== Colon fatty acids in Pirc rats fed low-dose TP-252 versus control diet ==

TP-252 is a chemically stable form of eicosapentaenoic acid (EPA) that was tested for preventing colorectal cancer. Male F344 Pirc rats, which carry an Apc mutation and develop colon tumours, received either a control AIN-93G diet or a low dose of TP-252 (1.5% EPA) in the diet for 20 weeks. Fatty acids were then measured in full-thickness normal colon adjacent to tumours.

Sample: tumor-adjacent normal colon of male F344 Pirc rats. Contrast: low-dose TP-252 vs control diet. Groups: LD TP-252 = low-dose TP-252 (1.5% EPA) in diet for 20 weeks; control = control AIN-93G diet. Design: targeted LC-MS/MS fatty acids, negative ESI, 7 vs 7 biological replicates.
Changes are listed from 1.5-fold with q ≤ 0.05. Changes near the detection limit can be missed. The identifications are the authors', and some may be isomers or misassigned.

Of 28 compounds compared, 2 were higher and 2 lower in “LD TP-252” than in “control”.

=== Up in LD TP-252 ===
* EPA — 3.8x, 7/7 agree
* Docosapentaenoic acid — 3.4x, 7/7 agree

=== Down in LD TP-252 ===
* FA 22:4 — 3.7x, 6/7 agree
* FA 22:3 — 1.9x, 7/7 agree

EPA and n-3 docosapentaenoic acid increase, while the n-6 22-carbon acids FA 22:4 and FA 22:3 decrease.